## Polar metabolites and lipids in blood plasma of children with mild ulcerative colitis before treatment (HILIC LC-MS, positive mode) (rows 1–135 of 271)

Blood plasma was collected from children and adolescents with ulcerative colitis, a chronic inflammatory disease of the colon, at diagnosis before any treatment. These patients were classed as having mild disease activity on the Pediatric Ulcerative Colitis Activity Index. Small polar molecules were extracted from the plasma and measured by hydrophilic interaction chromatography coupled to mass spectrometry in positive ion mode. The wider study looks for metabolites made by gut microbes that reach the host circulation.

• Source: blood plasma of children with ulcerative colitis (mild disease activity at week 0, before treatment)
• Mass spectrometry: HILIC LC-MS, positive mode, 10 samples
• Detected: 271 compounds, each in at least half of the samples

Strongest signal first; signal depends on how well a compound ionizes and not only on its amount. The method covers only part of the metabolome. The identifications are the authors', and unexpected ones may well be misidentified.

| metabolite | found in |
| --- | --- |
| PC 36:2 | 10/10 |
| Leucine | 10/10 |
| Phenylalanine | 10/10 |
| Tryptophan | 10/10 |
| Valine | 10/10 |
| Isoleucine | 10/10 |
| Trimethylamine N-oxide | 10/10 |
| Dimethylarginine | 10/10 |
| Tyrosine | 10/10 |
| SDMA | 10/10 |
| LPC 16:0 | 10/10 |
| 5-Aminolevulinic acid | 10/10 |
| Carnitine | 10/10 |
| CAR 2:0 | 10/10 |
| Betaine | 10/10 |
| LPC 18:2 | 10/10 |
| Hypoxanthine | 10/10 |
| Creatinine | 10/10 |
| PC O-16:0 | 10/10 |
| LPC 18:1 | 10/10 |
| SM 18:1;O2/18:3 | 10/10 |
| SM 18:1;O2/16:0 | 10/10 |
| Phosphocholine | 10/10 |
| Choline | 10/10 |
| Uric acid | 10/10 |
| beta-Alanine | 10/10 |
| Proline | 10/10 |
| GABA | 10/10 |
| LPC 18:3 | 10/10 |
| PC 32:0 | 10/10 |
| PC 34:3 | 10/10 |
| Glutamine | 10/10 |
| LPC 20:4 | 10/10 |
| SM 18:1;O2/18:0 | 10/10 |
| PC P-36:4 or PC O-36:5 | 10/10 |
| 1-Methylguanine | 10/10 |
| Ribothymidine | 10/10 |
| Proline betaine | 10/10 |
| Aminoisobutyric acid | 10/10 |
| SM 18:1;O2/22:0 | 10/10 |
| Taurine | 10/10 |
| LPC 16:1 | 10/10 |
| PE 38:4 | 10/10 |
| SM 18:1;O2/20:0 | 10/10 |
| Creatine | 10/10 |
| Lysine | 10/10 |
| 1-Methylhistamine | 10/10 |
| N-Methylhistamine | 10/10 |
| Biliverdin | 10/10 |
| Phenylacetylglutamine | 10/10 |
| PE P-38:4 or PE O-38:5 | 10/10 |
| PC P-34:2 or PC O-34:3 | 10/10 |
| Glycerophosphocholine | 10/10 |
| SM 18:1;O2/18:1 | 10/10 |
| PE 36:2 | 10/10 |
| PC P-34:1 or PC O-34:2 | 10/10 |
| PE P-38:5 or PE O-38:6 | 10/10 |
| Histidine | 10/10 |
| Pseudouridine | 10/10 |
| LPE 20:4 | 10/10 |
| PC P-34:0 or PC O-34:1 | 10/10 |
| LPC 20:3 | 10/10 |
| LPE 18:2 | 10/10 |
| CAR 18:1 | 10/10 |
| N-Acetyltryptophan | 9/10 |
| PC P-38:5 or PC O-38:6 | 10/10 |
| PE 36:4 | 10/10 |
| Acisoga | 10/10 |
| 3-Dehydroxycarnitine | 10/10 |
| PE 38:6 | 10/10 |
| PE P-36:4 or PE O-36:5 | 10/10 |
| LPE 18:0 | 10/10 |
| PC 32:2 | 10/10 |
| Ureidopropionic acid | 10/10 |
| LPC 20:5 | 10/10 |
| Methylguanidine | 10/10 |
| PE 34:2 | 10/10 |
| Arginine | 10/10 |
| CAR 18:2 | 10/10 |
| LPE 20:0 | 10/10 |
| Cer 18:1;O2/24:1 | 10/10 |
| PE P-38:6 or PE O-38:7 | 10/10 |
| LPE 18:1 | 10/10 |
| SM 18:1;O2/16:1 | 10/10 |
| PE P-40:6 or PE O-40:7 | 10/10 |
| LPE 22:6 | 10/10 |
| DG 36:4 | 10/10 |
| PC O-32:0 | 10/10 |
| LPC 14:0 | 10/10 |
| LPE 16:0 | 10/10 |
| LPC 15:0 | 10/10 |
| Piperine | 10/10 |
| CAR 16:0 | 10/10 |
| Imidazolepropionic acid | 10/10 |
| PC 30:0 | 10/10 |
| DG 36:3 | 10/10 |
| CAR 3:0 | 10/10 |
| alpha-Tocopherol | 10/10 |
| Pantothenic acid | 10/10 |
| SM 18:1;O2/14:0 | 10/10 |
| LPC O-16:0 | 10/10 |
| Monoethylglycinexylidide | 6/10 |
| CAR 4:0 | 10/10 |
| Ornithine | 10/10 |
| PE P-36:2 or PE O-36:3 | 10/10 |
| PC P-32:0 or PC O-32:1 | 10/10 |
| LPC 22:6 | 10/10 |
| 3-Methylhistidine | 10/10 |
| PC 34:4 | 10/10 |
| LPC P-18:0 or LPC O-18:1 | 10/10 |
| Nicotinamide | 10/10 |
| N6,N6,N6-Trimethyllysine | 10/10 |
| N1-Acetylspermidine | 10/10 |
| PC P-38:6 or PC O-38:7 | 10/10 |
| PE P-34:2 or PE O-34:3 | 10/10 |
| Citrulline | 10/10 |
| PE 40:6 | 10/10 |
| CAR 14:1 | 10/10 |
| Cer 18:1;O2/16:0 | 10/10 |
| DG 36:2 | 10/10 |
| Cryptoxanthin | 10/10 |
| N1-Methyl-2-pyridone-5-carboxamide | 10/10 |
| N6-Methyllysine | 10/10 |
| Hydroxyproline | 10/10 |
| CAR 5:0 | 10/10 |
| Homoarginine | 10/10 |
| Methionine | 10/10 |
| PE 34:0 | 10/10 |
| PE P-34:1 or PE O-34:2 | 10/10 |
| CAR 4:0;OH | 10/10 |
| CAR 10:0 | 10/10 |
| N-Acetylisoputreanine | 10/10 |
| CAR 14:2 | 10/10 |
| Cer 18:1;O2/24:0 | 10/10 |
| CAR 12:1 | 10/10 |

The strongest signals come from a phosphatidylcholine (PC 36:2) and essential amino acids such as leucine, phenylalanine, tryptophan and valine, which suits plasma and positive-mode ionization. Trimethylamine N-oxide, which is formed in the liver from trimethylamine made by gut bacteria, ranks high, alongside asymmetric and symmetric dimethylarginine. Signal intensity depends on how well each compound ionizes, so ranks compare poorly across chemical classes; dietary and drug-derived compounds such as caffeine, theobromine, piperine and acetaminophen also appear, reflecting what individual patients consumed.